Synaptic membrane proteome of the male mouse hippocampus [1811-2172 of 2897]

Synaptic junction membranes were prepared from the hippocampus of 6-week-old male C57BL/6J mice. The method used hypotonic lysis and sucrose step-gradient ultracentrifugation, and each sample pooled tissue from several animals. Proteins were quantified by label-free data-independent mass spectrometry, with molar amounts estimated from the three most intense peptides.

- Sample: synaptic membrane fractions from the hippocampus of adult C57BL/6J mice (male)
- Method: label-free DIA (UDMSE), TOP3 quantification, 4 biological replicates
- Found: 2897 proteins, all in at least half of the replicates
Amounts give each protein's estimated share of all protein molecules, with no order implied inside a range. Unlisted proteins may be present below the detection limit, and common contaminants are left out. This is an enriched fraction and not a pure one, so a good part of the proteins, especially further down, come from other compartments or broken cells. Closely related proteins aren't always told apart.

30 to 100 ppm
gene_name	name	usual_location
Abcf2	ATP-binding cassette sub-family F member 2	
Acaa1b	3-ketoacyl-CoA thiolase B, peroxisomal	peroxisome
Acadm	Medium-chain specific acyl-CoA dehydrogenase, mitochondrial	mitochondrion
Aco1	Cytoplasmic aconitate hydratase	cytoplasm and cytosol
Acot13	Acyl-coenzyme A thioesterase 13	cytoplasm and cytosol
Acsf2	Medium-chain acyl-CoA ligase ACSF2, mitochondrial	mitochondrion
Actbl2	Beta-actin-like protein 2	cytoplasm and cytoskeleton
Adcy6	Adenylate cyclase type 6	cell membrane and cell projection
Adgrl2	Adhesion G protein-coupled receptor L2	postsynaptic cell membrane
Adss1	Adenylosuccinate synthetase isozyme 1	cytoplasm and membrane
Agpat4	1-acyl-sn-glycerol-3-phosphate acyltransferase delta	endoplasmic reticulum
Agpat5	1-acyl-sn-glycerol-3-phosphate acyltransferase epsilon	endoplasmic reticulum and nucleus
Agps	Alkyldihydroxyacetonephosphate synthase, peroxisomal	peroxisome
Ahi1	Jouberin	cytoplasm and cytoskeleton
Ak1	Adenylate kinase isoenzyme 1	cytoplasm
Ak2	Adenylate kinase 2, mitochondrial	mitochondrion
Akap13	A-kinase anchor protein 13	cytoplasm and cytosol
Aldh4a1	Delta-1-pyrroline-5-carboxylate dehydrogenase, mitochondrial	mitochondrion
Anp32a	Acidic leucine-rich nuclear phosphoprotein 32 family member A	nucleus and cytoplasm
Anp32b	Acidic leucine-rich nuclear phosphoprotein 32 family member B	nucleus
Anxa11	Annexin A11	cytoplasm and melanosome
Ap3m2	AP-3 complex subunit mu-2	Golgi and cytoplasmic vesicle membrane
Apba2	Amyloid-beta A4 precursor protein-binding family A member 2	
Apc	Adenomatous polyposis coli protein	cell junction and adherens junction
Api5	Apoptosis inhibitor 5	nucleus and cytoplasm
Aplp2	Amyloid beta precursor like protein 2	cell membrane and nucleus
Appl1	DCC-interacting protein 13-alpha	early endosome membrane and nucleus
Arf4	ADP-ribosylation factor 4	Golgi and membrane
Arf6	ADP-ribosylation factor 6	cytoplasm and cytosol
Arfgap3	ADP-ribosylation factor GTPase-activating protein 3	cytoplasm and Golgi
Arhgap23	Rho GTPase-activating protein 23	
Arhgap26	Rho GTPase-activating protein 26	cell junction and focal adhesion
Arhgap5	Rho GTPase-activating protein 5	cytoplasm and cell membrane
Armcx3	Armadillo repeat-containing X-linked protein 3	mitochondrion and cytoplasm
Asic1	Acid-sensing ion channel 1	cell membrane and postsynaptic cell membrane
Asph	Aspartyl/asparaginyl beta-hydroxylase	endoplasmic reticulum and sarcoplasmic reticulum membrane
Atcay	Caytaxin	cell projection and axon
Atp1b3	Sodium/potassium-transporting ATPase subunit beta-3	apical cell membrane and basolateral cell membrane
Atp2a3	Sarcoplasmic/endoplasmic reticulum calcium ATPase 3	endoplasmic reticulum and sarcoplasmic reticulum membrane
Atp2c1	Calcium-transporting ATPase type 2C member 1	Golgi
Atp5mk	ATP synthase F(0) complex subunit k, mitochondrial	mitochondrion
Atp6ap1	V-type proton ATPase subunit S1	endoplasmic reticulum and cytoplasmic vesicle
Atr	Serine/threonine-protein kinase ATR	nucleus and chromosome
Atxn10	Ataxin-10	cytoplasm and perinuclear region
Birc6	Dual E2 ubiquitin-conjugating enzyme/E3 ubiquitin-protein ligase BIRC6	Golgi and endosome
Bphl	Serine hydrolase BPHL	mitochondrion
Brca2	Breast cancer type 2 susceptibility protein homolog	nucleus and cytoplasm
Btbd8	BTB/POZ domain-containing protein 8	cell projection and axon
C1qa	Complement C1q subcomponent subunit A	secreted and cell surface
Cacna1c	Voltage-dependent L-type calcium channel subunit alpha-1C	cell membrane and sarcolemma
Cacybp	Calcyclin-binding protein	nucleus and cytoplasm
Calcoco1	Calcium-binding and coiled-coil domain-containing protein 1	cytoplasm and nucleus
Camk4	Calcium/calmodulin-dependent protein kinase type IV	cytoplasm and nucleus
Camsap3	Calmodulin-regulated spectrin-associated protein 3	cytoplasm and cytoskeleton
Cbr1	Carbonyl reductase [NADPH] 1	cytoplasm
Ccdc127	Coiled-coil domain-containing protein 127	
Ccdc186	Coiled-coil domain-containing protein 186	
Ccdc51	Mitochondrial potassium channel	mitochondrion
Cdh6	Cadherin-6	cell membrane
Cep350	Centrosome-associated protein 350	cytoplasm and cytoskeleton
Cfap58	Cilia- and flagella-associated protein 58	cell projection and cilium
Chd6	Chromodomain-helicase-DNA-binding protein 6	nucleus and nucleoplasm
Chd9	Chromodomain-helicase-DNA-binding protein 9	cytoplasm and nucleus
Chordc1	Cysteine and histidine-rich domain-containing protein 1	
Cndp2	Cytosolic non-specific dipeptidase	cytoplasm
Cnrip1	CB1 cannabinoid receptor-interacting protein 1	
Cntn4	Contactin-4	cell membrane and secreted
Coa7	Cytochrome c oxidase assembly factor 7	mitochondrion
Copb1	Coatomer subunit beta	cytoplasm and Golgi
Cops8	COP9 signalosome complex subunit 8	cytoplasm and nucleus
Coro1b	Coronin-1B	cytoplasm and cytoskeleton
Cotl1	Coactosin-like protein	cytoplasm and cytoskeleton
Cox7a2	Cytochrome c oxidase subunit 7A2, mitochondrial	mitochondrion
Cryab	Alpha-crystallin B chain	cytoplasm and cytosol
Csnk2a1	Casein kinase II subunit alpha	nucleus
Cst3	Cystatin-C	secreted
Cxadr	Coxsackievirus and adenovirus receptor homolog	cell membrane and basolateral cell membrane
Cyth1	Cytohesin-1	cell membrane and cytoplasm
D1Pas1	Putative ATP-dependent RNA helicase Pl10	
Ddx39b	Spliceosome RNA helicase Ddx39b	nucleus and cytoplasm
Ddx3y	ATP-dependent RNA helicase DDX3Y	cytoplasm and nucleus
Decr1	2,4-dienoyl-CoA reductase [(3E)-enoyl-CoA-producing], mitochondrial	mitochondrion
Dgkb	Diacylglycerol kinase beta	postsynaptic cell membrane and cell membrane
Dgkz	Diacylglycerol kinase zeta	nucleus and cytoplasm
Dicer1	Endoribonuclease Dicer	cytoplasm
Dnah17	Dynein axonemal heavy chain 17	cytoplasm and cytoskeleton
Dnajb2	DnaJ homolog subfamily B member 2	cytoplasm and nucleus
Dnajb4	DnaJ homolog subfamily B member 4	cytoplasm and cell membrane
Dock3	Dedicator of cytokinesis protein 3	cytoplasm
Dop1b	Protein DOP1B	early endosome membrane and Golgi
Ech1	Delta(3,5)-Delta(2,4)-dienoyl-CoA isomerase, mitochondrial	mitochondrion and peroxisome
Ecsit	Evolutionarily conserved signaling intermediate in Toll pathway, mitochondrial	cytoplasm and nucleus
Eif2s1	Eukaryotic translation initiation factor 2 subunit 1	cytoplasm and stress granule
Eif4b	Eukaryotic translation initiation factor 4B	
Elfn1	Protein ELFN1	membrane and cell projection
Emc1	ER membrane protein complex subunit 1	endoplasmic reticulum
Emc10	ER membrane protein complex subunit 10	secreted and endoplasmic reticulum
Epdr1	Mammalian ependymin-related protein 1	lysosome and secreted
Ergic1	Endoplasmic reticulum-Golgi intermediate compartment protein 1	endoplasmic reticulum and Golgi
Ermp1	Endoplasmic reticulum metallopeptidase 1	endoplasmic reticulum
Ero1a	ERO1-like protein alpha	endoplasmic reticulum and Golgi
Evpl	Envoplakin	cell junction and desmosome
Exoc6b	Exocyst complex component 6B	
Exoc8	Exocyst complex component 8	cytoplasm and perinuclear region
Fam136a	Protein FAM136A	
Farsa	Phenylalanine--tRNA ligase alpha subunit	cytoplasm
Farsb	Phenylalanine--tRNA ligase beta subunit	cytoplasm
Fbxl16	F-box/LRR-repeat protein 16	
Fbxl20	F-box/LRR-repeat protein 20	cytoplasm
Fermt2	Fermitin family homolog 2	cytoplasm and cell cortex
Fhl1	Four and a half LIM domains protein 1	cytoplasm and nucleus
Fkbp2	Peptidyl-prolyl cis-trans isomerase FKBP2	endoplasmic reticulum
Fmn1	Formin-1	nucleus and cytoplasm
Fmn2	Formin-2	cytoplasm and cytoskeleton
Fmr1	Fragile X messenger ribonucleoprotein 1	cytoplasm and cytoplasmic ribonucleoprotein granule
Fnbp1	Formin-binding protein 1	cytoplasm and cytoskeleton
Gabrg2	Gamma-aminobutyric acid receptor subunit gamma-2	postsynaptic cell membrane and cell membrane
Gak	Cyclin-G-associated kinase	cytoplasm and perinuclear region
Gcat	2-amino-3-ketobutyrate coenzyme A ligase, mitochondrial	mitochondrion and nucleus
Gcdh	Glutaryl-CoA dehydrogenase, mitochondrial	mitochondrion
Gfra2	GDNF family receptor alpha-2	cell membrane
Gldc	Glycine dehydrogenase (decarboxylating), mitochondrial	mitochondrion
Gnat3	Guanine nucleotide-binding protein G(t) subunit alpha-3	cytoplasm
Golga3	Golgin subfamily A member 3	cytoplasm and Golgi
Gpx1	Glutathione peroxidase 1	cytoplasm and mitochondrion
Grid1	Glutamate receptor ionotropic, delta-1	postsynaptic cell membrane
Gripap1	GRIP1-associated protein 1	early endosome membrane and recycling endosome membrane
Grk2	Beta-adrenergic receptor kinase 1	cytoplasm and cell membrane
Grm1	Metabotropic glutamate receptor 1	cell membrane and postsynaptic cell membrane
Grn	Progranulin	secreted and lysosome
Gsr	Glutathione reductase, mitochondrial	mitochondrion and cytoplasm
Gstm5	Glutathione S-transferase Mu 5	cytoplasm
Gucy1b1	Guanylate cyclase soluble subunit beta-1	cytoplasm
Hadh	Hydroxyacyl-coenzyme A dehydrogenase, mitochondrial	mitochondrion and nucleus
Hax1	HCLS1-associated protein X-1	mitochondrion and endoplasmic reticulum
Hdhd2	Haloacid dehalogenase-like hydrolase domain-containing protein 2	
Hdlbp	Vigilin	cytoplasm and nucleus
Hip1r	Huntingtin-interacting protein 1-related protein	cytoplasm and perinuclear region
Hivep1	Zinc finger protein 40	nucleus
Hnrnpab	Heterogeneous nuclear ribonucleoprotein A/B	nucleus and cytoplasm
Hprt1	Hypoxanthine-guanine phosphoribosyltransferase	cytoplasm
Huwe1	E3 ubiquitin-protein ligase HUWE1	cytoplasm and nucleus
Idh1	Isocitrate dehydrogenase [NADP] cytoplasmic	cytoplasm and cytosol
Iglon5	IgLON family member 5	secreted
Il1rapl1	Interleukin-1 receptor accessory protein-like 1	cell membrane and cytoplasm
Ipo5	Importin-5	cytoplasm and nucleus
Isoc2a	Isochorismatase domain-containing protein 2A	cytoplasm and nucleus
Itm2c	Integral membrane protein 2C	lysosome and cell membrane
Jak1	Tyrosine-protein kinase JAK1	endomembrane system
Jam3	Junctional adhesion molecule C	cell membrane and cell junction
Jcad	Junctional cadherin 5-associated protein	cell junction and adherens junction
Jph3	Junctophilin-3	cell membrane and endoplasmic reticulum
Kcnd3	A-type voltage-gated potassium channel KCND3	cell membrane and sarcolemma
Kcnj10	ATP-sensitive inward rectifier potassium channel 10	membrane and basolateral cell membrane
Kcnj3	G protein-activated inward rectifier potassium channel 1	membrane
Kcnj4	Inward rectifier potassium channel 4	cell membrane and postsynaptic cell membrane
Kcnq2	Potassium voltage-gated channel subfamily KQT member 2	cell membrane
Kctd8	BTB/POZ domain-containing protein KCTD8	presynaptic cell membrane and postsynaptic cell membrane
Kif21a	Kinesin-like protein KIF21A	cytoplasm and cytoskeleton
Kifap3	Kinesin-associated protein 3	
Kirrel3	Kin of IRRE-like protein 3	cell membrane and cell projection
Kit	Mast/stem cell growth factor receptor Kit	cell membrane and cytoplasm
Lactb	Serine beta-lactamase-like protein LACTB, mitochondrial	mitochondrion
Lamtor1	Ragulator complex protein LAMTOR1	lysosome and late endosome membrane
Lpgat1	Acyl-CoA:lysophosphatidylglycerol acyltransferase 1	endoplasmic reticulum
Lrrc47	Leucine-rich repeat-containing protein 47	
Lrriq1	Leucine-rich repeat- and IQ domain-containing protein 1	
Lta4h	Leukotriene A-4 hydrolase	cytoplasm
Magi2	Membrane-associated guanylate kinase, WW and PDZ domain-containing protein 2	cytoplasm and late endosome
Magi3	Membrane-associated guanylate kinase, WW and PDZ domain-containing protein 3	cell membrane and cell junction
Map2k4	Dual specificity mitogen-activated protein kinase kinase 4	cytoplasm and nucleus
Map3k5	Mitogen-activated protein kinase kinase kinase 5	cytoplasm and endoplasmic reticulum
Map6d1	MAP6 domain-containing protein 1	Golgi and cytoplasm
Map7d1	MAP7 domain-containing protein 1	cytoplasm and cytoskeleton
Map7d2	MAP7 domain-containing protein 2	cytoplasm and cytoskeleton
Mapk8ip3	C-Jun-amino-terminal kinase-interacting protein 3	cytoplasm and Golgi
Marchf5	E3 ubiquitin-protein ligase MARCHF5	mitochondrion and endoplasmic reticulum
Mark1	Serine/threonine-protein kinase MARK1	cell membrane and cytoplasm
Mast1	Microtubule-associated serine/threonine-protein kinase 1	cell membrane and cytoplasm
Matk	Megakaryocyte-associated tyrosine-protein kinase	cytoplasm and membrane
Mdga2	MAM domain-containing glycosylphosphatidylinositol anchor protein 2	cell membrane
Mecp2	Methyl-CpG-binding protein 2	nucleus
Mfn1	Mitofusin-1	mitochondrion
Mical3	[F-actin]-monooxygenase MICAL3	cytoplasm and cell cortex
Miga2	Mitoguardin 2	mitochondrion
Mlec	Malectin	endoplasmic reticulum
Mob4	MOB-like protein phocein	cytoplasm and perinuclear region
Mpst	3-mercaptopyruvate sulfurtransferase	cytoplasm and mitochondrion
Mtor	Serine/threonine-protein kinase mTOR	lysosome and endoplasmic reticulum
Mtss2	Protein MTSS 2	cytoplasm and cell projection
Mvb12b	Multivesicular body subunit 12B	endosome and late endosome membrane
Myh7b	Myosin-7B	membrane
Myo1b	Unconventional myosin-Ib	
Myo7b	Unconventional myosin-VIIb	cytoplasm and cytoskeleton
Myo9a	Unconventional myosin-IXa	membrane and cytoplasm
Nampt	Nicotinamide phosphoribosyltransferase	nucleus and cytoplasm
Ncl	Nucleolin	nucleus and nucleolus
Ndufaf4	NADH dehydrogenase [ubiquinone] 1 alpha subcomplex assembly factor 4	mitochondrion and membrane
Nectin1	Nectin-1	cell membrane and cell junction
Nell2	Protein kinase C-binding protein NELL2	secreted
Neo1	Neogenin	cell membrane
Nlgn4l	Neuroligin 4-like	cell membrane and postsynaptic cell membrane
Nln	Neurolysin, mitochondrial	mitochondrion and cytoplasm
Nme2	Nucleoside diphosphate kinase B	cytoplasm and cell projection
Nono	Non-POU domain-containing octamer-binding protein	nucleus and nucleolus
Nploc4	Nuclear protein localization protein 4 homolog	cytoplasm and cytosol
Nsdhl	Sterol-4-alpha-carboxylate 3-dehydrogenase, decarboxylating	endoplasmic reticulum and lipid droplet
Nup133	Nuclear pore complex protein Nup133	nucleus and nuclear pore complex
Nwd2	NACHT and WD repeat domain-containing protein 2	
Pacsin2	Protein kinase C and casein kinase substrate in neurons protein 2	cytoplasm and cytoskeleton
Paics	Bifunctional phosphoribosylaminoimidazole carboxylase/phosphoribosylaminoimidazole succinocarboxamide synthetase	
Pak1	Serine/threonine-protein kinase PAK 1	cytoplasm and cell junction
Parp1	Poly [ADP-ribose] polymerase 1	chromosome and nucleus
Pcmt1	Protein-L-isoaspartate(D-aspartate) O-methyltransferase	cytoplasm and cytosol
Pcyox1l	Prenylcysteine oxidase 1-like	secreted
Pdk2	[Pyruvate dehydrogenase (acetyl-transferring)] kinase isozyme 2, mitochondrial	mitochondrion
Pdlim5	PDZ and LIM domain protein 5	postsynaptic density and presynapse
Pdpk1	3-phosphoinositide-dependent protein kinase 1	cytoplasm and nucleus
Pdxp	Chronophin	cytoplasm and cytosol
Pex5	Peroxisomal targeting signal 1 receptor	cytoplasm and cytosol
Pgrmc2	Membrane-associated progesterone receptor component 2	membrane and nucleus
Pls3	Plastin-3	cytoplasm
Plscr3	Phospholipid scramblase 3	mitochondrion and nucleus
Pnpt1	Polyribonucleotide nucleotidyltransferase 1, mitochondrial	cytoplasm and mitochondrion
Ppa1	Inorganic pyrophosphatase	cytoplasm
Ppif	Peptidyl-prolyl cis-trans isomerase F, mitochondrial	mitochondrion
Ppp1r12a	Protein phosphatase 1 regulatory subunit 12A	cytoplasm and cytoskeleton
Ppp1r21	Protein phosphatase 1 regulatory subunit 21	early endosome
Ppp1r7	Protein phosphatase 1 regulatory subunit 7	nucleus
Ppp2r2c	Serine/threonine-protein phosphatase 2A 55 kDa regulatory subunit B gamma isoform	
Ppp2r5c	Serine/threonine-protein phosphatase 2A 56 kDa regulatory subunit gamma isoform	nucleus and chromosome
Ppp3r1	Calcineurin subunit B type 1	cytoplasm and cytosol
Pptc7	Protein phosphatase PTC7 homolog	mitochondrion
Prdx4	Peroxiredoxin-4	cytoplasm and endoplasmic reticulum
Prps1	Ribose-phosphate pyrophosphokinase 1	
Prrc2c	Protein PRRC2C	cytoplasm and stress granule
Prune1	Exopolyphosphatase PRUNE1	cytoplasm and nucleus
Psma1	Proteasome subunit alpha type-1	cytoplasm and nucleus
Psma4	Proteasome subunit alpha type-4	cytoplasm and nucleus
Psma6	Proteasome subunit alpha type-6	cytoplasm and nucleus
Psmc4	26S proteasome regulatory subunit 6B	cytoplasm and nucleus
Psmc6	26S proteasome regulatory subunit 10B	cytoplasm and nucleus
Psmd1	26S proteasome non-ATPase regulatory subunit 1	
Psmd12	26S proteasome non-ATPase regulatory subunit 12	
Psmd5	26S proteasome non-ATPase regulatory subunit 5	
Ptpa	Serine/threonine-protein phosphatase 2A activator	cytoplasm and nucleus
Ptpn11	Tyrosine-protein phosphatase non-receptor type 11	cytoplasm
Rab30	Ras-related protein Rab-30	membrane and Golgi
Rab3gap1	Rab3 GTPase-activating protein catalytic subunit	cytoplasm and endoplasmic reticulum
Rab3gap2	Rab3 GTPase-activating protein non-catalytic subunit	cytoplasm and endoplasmic reticulum
Rabl6	Rab-like protein 6	nucleus and cytoplasm
Ranbp1	Ran-specific GTPase-activating protein	
Rap1gap2	Rap1 GTPase-activating protein 2	cytoplasm
Rap2c	Ras-related protein Rap-2c	cytoplasm and recycling endosome membrane
Rasgrf2	Ras-specific guanine nucleotide-releasing factor 2	cytoplasm and cell membrane
Rbm39	RNA-binding protein 39	nucleus
Rdh11	Retinol dehydrogenase 11	endoplasmic reticulum
Relch	RAB11-binding protein RELCH	recycling endosome and Golgi
Rell2	RELT-like protein 2	cell membrane
Retreg2	Reticulophagy regulator 2	endoplasmic reticulum
Rgs17	Regulator of G-protein signaling 17	membrane and synapse
Rgs6	Regulator of G-protein signaling 6	cytoplasm and cytosol
Rgs7	Regulator of G-protein signaling 7	cytoplasm and cytosol
Rhot2	Mitochondrial Rho GTPase 2	mitochondrion
Rmnd1	Required for meiotic nuclear division protein 1 homolog	mitochondrion
Rpl22	Large ribosomal subunit protein eL22	cytoplasm
Rpl23a	Large ribosomal subunit protein uL23	cytoplasm and nucleus
Rpl26	Large ribosomal subunit protein uL24	cytoplasm
Rpl30	Large ribosomal subunit protein eL30	cytoplasm
Rpl38	Large ribosomal subunit protein eL38	cytoplasm
Rpl9	Large ribosomal subunit protein uL6	cytoplasm
Rplp1	Large ribosomal subunit protein P1	
Rps27	Small ribosomal subunit protein eS27	cytoplasm and nucleus
Rps27l	Small ribosomal subunit protein eS27-like	
Rps6ka3	Ribosomal protein S6 kinase alpha-3	nucleus and cytoplasm
Rras	Ras-related protein R-Ras	cell membrane
RTRAF	RNA transcription, translation and transport factor protein	nucleus and cytoplasm
S100a1	Protein S100-A1	cytoplasm and sarcoplasmic reticulum
Saraf	Store-operated calcium entry-associated regulatory factor	endoplasmic reticulum
Sars2	Serine--tRNA ligase, mitochondrial	mitochondrion
Scfd1	Sec1 family domain-containing protein 1	cytoplasm and endoplasmic reticulum
Scg2	Secretogranin-2	secreted
Sdk2	Protein sidekick-2	cell membrane and synapse
Sec23a	Protein transport protein Sec23A	cytoplasmic vesicle and copii-coated vesicle membrane
Septin4	Septin-4	cytoplasm and cell projection
Serbp1	SERPINE1 mRNA-binding protein 1	cytoplasm and nucleus
Sgip1	SH3-containing GRB2-like protein 3-interacting protein 1	membrane and clathrin-coated pit
Sh3gl1	Endophilin-A2	cytoplasm and early endosome membrane
Sipa1l3	Signal-induced proliferation-associated 1-like protein 3	apical cell membrane
Slc25a10	Mitochondrial dicarboxylate carrier	mitochondrion
Slc25a51	Mitochondrial nicotinamide adenine dinucleotide transporter SLC25A51	mitochondrion
Slc27a4	Long-chain fatty acid transport protein 4	endoplasmic reticulum
Slc2a13	Proton myo-inositol cotransporter	cell membrane
Slc44a1	Choline transporter-like protein 1	cell membrane and mitochondrion
Smap2	Stromal membrane-associated protein 2	cytoplasm
Sms	Spermine synthase	
Snap29	Synaptosomal-associated protein 29	cytoplasm and Golgi
Snrnp200	U5 small nuclear ribonucleoprotein 200 kDa helicase	nucleus
Snrnp70	U1 small nuclear ribonucleoprotein 70 kDa	nucleus and nucleoplasm
Snx6	Sorting nexin-6	early endosome membrane and cytoplasmic vesicle
Sorcs2	VPS10 domain-containing receptor SorCS2	cell membrane and cell projection
Sorl1	Sortilin-related receptor	Golgi and endosome membrane
Spag17	Sperm-associated antigen 17	cytoplasm and cytoskeleton
Spag9	C-Jun-amino-terminal kinase-interacting protein 4	cytoplasm and perinuclear region
Sparcl1	SPARC-like protein 1	secreted and extracellular space
Spata2l	Spermatogenesis-associated protein 2-like protein	
Spcs2	Signal peptidase complex subunit 2	endoplasmic reticulum
Specc1	Cytospin-B	nucleus and membrane
Speg	Striated muscle-specific serine/threonine-protein kinase	nucleus
Spg7	Mitochondrial inner membrane m-AAA protease component paraplegin	mitochondrion
Sphkap	A-kinase anchor protein SPHKAP	cytoplasm
Sqor	Sulfide:quinone oxidoreductase, mitochondrial	mitochondrion
Srp68	Signal recognition particle subunit SRP68	cytoplasm and nucleus
St13	Hsc70-interacting protein	cytoplasm
Stam	Signal transducing adapter molecule 1	cytoplasm and early endosome membrane
Stim2	Stromal interaction molecule 2	endoplasmic reticulum
Stk24	Serine/threonine-protein kinase 24	cytoplasm and nucleus
Strap	Serine-threonine kinase receptor-associated protein	cytoplasm and nucleus
Stx6	Syntaxin-6	Golgi and recycling endosome membrane
Stx8	Syntaxin-8	membrane
Suclg2	Succinate--CoA ligase [GDP-forming] subunit beta, mitochondrial	mitochondrion
Syp	Synaptophysin	cytoplasmic vesicle and secretory vesicle
Tagln2	Transgelin-2	
Taok1	Serine/threonine-protein kinase TAO1	cytoplasm
Taok2	Serine/threonine-protein kinase TAO2	cytoplasmic vesicle membrane and cytoplasm
Tbrg4	FAST kinase domain-containing protein 4	mitochondrion
Tdrkh	Tudor and KH domain-containing protein	cytoplasm and mitochondrion
Tenm1	Teneurin-1	cell membrane and cytoplasm
Tenm3	Teneurin-3	cell membrane and cell projection
Tfrc	Transferrin receptor protein 1	cell membrane and melanosome
Thop1	Thimet oligopeptidase	cytoplasm
Thsd7a	Thrombospondin type-1 domain-containing protein 7A	cell membrane and cell projection
Timm10b	Mitochondrial import inner membrane translocase subunit Tim10 B	mitochondrion
Timm8b	Mitochondrial import inner membrane translocase subunit Tim8 B	mitochondrion
Tm9sf2	Transmembrane 9 superfamily member 2	endosome membrane and Golgi
Tmed4	Transmembrane emp24 domain-containing protein 4	endoplasmic reticulum
Tmem65	Transmembrane protein 65	cell membrane and mitochondrion
Tmpo	Lamina-associated polypeptide 2, isoforms beta/delta/epsilon/gamma	nucleus and chromosome
Tmx1	Thioredoxin-related transmembrane protein 1	endoplasmic reticulum and mitochondrion
Tomm40l	Mitochondrial import receptor subunit TOM40B	mitochondrion
Tpm1	Tropomyosin alpha-1 chain	cytoplasm and cytoskeleton
Trim28	Transcription intermediary factor 1-beta	nucleus
Trrap	Transformation/transcription domain-associated protein	nucleus
Ttc19	Tetratricopeptide repeat protein 19, mitochondrial	mitochondrion
Tuba8	Tubulin alpha-8 chain	cytoplasm and cytoskeleton
Twf2	Twinfilin-2	cytoplasm and cytoskeleton
Txnl1	Thioredoxin-like protein 1	cytoplasm and nucleus
Txnrd2	Thioredoxin reductase 2, mitochondrial	mitochondrion
Uaca	Uveal autoantigen with coiled-coil domains and ankyrin repeats	nucleus and cytoplasm
Ube4b	Ubiquitin conjugation factor E4 B	cytoplasm and nucleus
Ubxn6	UBX domain-containing protein 6	cytoplasm and cytosol
Unc80	Protein unc-80 homolog	cell membrane and cell projection
Upf1	Regulator of nonsense transcripts 1	cytoplasm and p-body
Usp24	Ubiquitin carboxyl-terminal hydrolase 24	
Vamp7	Vesicle-associated membrane protein 7	cytoplasmic vesicle and secretory vesicle membrane
Vps29	Vacuolar protein sorting-associated protein 29	cytoplasm and membrane
Vps41	Vacuolar protein sorting-associated protein 41 homolog	endosome membrane and late endosome membrane
Vps53	Vacuolar protein sorting-associated protein 53 homolog	Golgi and endosome membrane
Vti1b	Vesicle transport through interaction with t-SNAREs homolog 1B	early endosome membrane and late endosome membrane
Xpnpep3	Xaa-Pro aminopeptidase 3	mitochondrion and cytoplasm
Yars2	Tyrosine--tRNA ligase, mitochondrial	mitochondrion
Zmpste24	CAAX prenyl protease 1 homolog	endoplasmic reticulum and nucleus